**Pyruvate kinase (Os04g0677500), Oryza sativa**

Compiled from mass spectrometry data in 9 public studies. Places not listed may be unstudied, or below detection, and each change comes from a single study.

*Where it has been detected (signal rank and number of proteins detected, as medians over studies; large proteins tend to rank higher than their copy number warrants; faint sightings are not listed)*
* cultured cells [no. 25 of 1900 (1 study)]
* leaf [no. 250 of 6800 (6 studies, 140 to 580)]
* shoot [no. 200 of 4300 (1 study)]
* shoot (Oryza sativa with Rhizoctonia solani) [no. 200 of 4300 (1 study)]
* seedling [no. 290 of 4200 (1 study)]
* seed [no. 480 of 6000 (1 study)]
* leaf (Oryza sativa with Schizotetranychus oryzae) [no. 260 of 510 (1 study)]

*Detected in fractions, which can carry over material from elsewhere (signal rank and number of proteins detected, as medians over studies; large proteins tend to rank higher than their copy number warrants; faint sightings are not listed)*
* shoot, extracellular vesicles [no. 370 of 3900 (1 study)]
* shoot, extracellular vesicles (Oryza sativa with Rhizoctonia solani) [no. 490 of 3300 (1 study)]

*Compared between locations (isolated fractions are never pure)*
* seed vs leaf [Oryza sativa]: 2.2× lower (n=3)